FDH, Alcohol dehydrogenase class-3 in Zea mays

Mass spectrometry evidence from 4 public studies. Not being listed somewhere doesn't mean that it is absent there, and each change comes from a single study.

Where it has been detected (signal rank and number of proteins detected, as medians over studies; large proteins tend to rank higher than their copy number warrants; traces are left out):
* root | #470 of 2100 (3 studies, 260 to 1100)
* embryo | #660 of 1400 (1 study)

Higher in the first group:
* mature zygotic embryos of maize Tuxpeño VS-535 vs immature zygotic embryos of maize Tuxpeño VS-535; mature embryo vs immature embryo: 2.1-fold (n=3)